**Escherichia coli ycgR – Flagellar brake protein YcgR [P76010]**

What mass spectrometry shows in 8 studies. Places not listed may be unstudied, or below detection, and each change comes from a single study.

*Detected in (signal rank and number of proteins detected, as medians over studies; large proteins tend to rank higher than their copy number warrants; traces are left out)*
- biofilm — rank 1100 of 2400 (1 study)

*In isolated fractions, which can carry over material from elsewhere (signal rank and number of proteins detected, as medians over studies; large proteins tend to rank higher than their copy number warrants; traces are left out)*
- cultured cells, inclusion bodies — rank 290 of 1100 (1 study)

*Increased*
- TMN vs water control — biofilms of Escherichia coli strain Ec775 — 1.6x (n=4)
- periplasmic hGH production (DsbA signal peptide) vs empty vector — Escherichia coli W3110 Δrha cells carrying a rhamnose-inducible expression vector, grown in LB — 1.6x (n=3)
- periplasmic hGH production (Hbp signal peptide) vs empty vector — Escherichia coli W3110 Δrha cells carrying a rhamnose-inducible expression vector, grown in LB — 1.9x (n=3)
- periplasmic hGH production (OmpA signal peptide) vs empty vector — Escherichia coli W3110 Δrha cells carrying a rhamnose-inducible expression vector, grown in LB — 3x (n=3)
- periplasmic hGH production (PhoA signal peptide) vs empty vector — Escherichia coli W3110 Δrha cells carrying a rhamnose-inducible expression vector, grown in LB — 2.3x (n=3)
- hfq deletion vs wild type — Escherichia coli K-12 MG1655 cells grown in Gutnick minimal medium and nitrogen-starved for 24 h — 7.5x (n=3)
- nitroxoline-resistant mutant M7 vs wild type — Escherichia coli ATCC 25922 grown to early stationary phase in Mueller-Hinton broth — 2.7x (n=4)

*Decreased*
- tolC ybjP double deletion vs wild type, exponential phase — Escherichia coli BW25113 cells grown in Mueller Hinton broth, exponential phase — quantified only in WT exponential (n=3)
- tolC ybjP double deletion vs wild type, stationary phase — Escherichia coli BW25113 cells grown in Mueller Hinton broth, stationary phase — quantified only in WT stationary (n=3)
- Resc4 expression vs natural metC expression — soluble fraction of E. coli delta metC cells grown in minimal medium to stationary phase — quantified only in metC soluble (n=3)
- tsp deletion vs wild type — Escherichia coli K-12 MG1655 cells in late stationary phase LB culture — 3.7x (n=3)